**PRO4, Profilin-4 in Zea mays [O22655]**

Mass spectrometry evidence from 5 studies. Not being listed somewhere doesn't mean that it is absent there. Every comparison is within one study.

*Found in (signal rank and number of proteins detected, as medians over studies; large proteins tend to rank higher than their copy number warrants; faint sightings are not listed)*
* root (Zea mays with Herbaspirillum seropedicae)	rank 16 of 1000 (1 study)
* root	rank 65 of 1000 (3 studies, 25 to 140)
* leaf	rank 96 of 1400 (2 studies, 14 to 180)

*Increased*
* callus induced from immature embryo (one month) vs immature embryo — callus induced in culture from immature zygotic embryos of maize Tuxpeño VS-535 vs immature zygotic embryos of maize Tuxpeño VS-535 — 2.5-fold (n=3)
* PEG osmotic stress vs control in sensitive line — roots of popcorn maize seedlings of the osmotic-sensitive inbred line 1877-3 — 1.8-fold (n=3)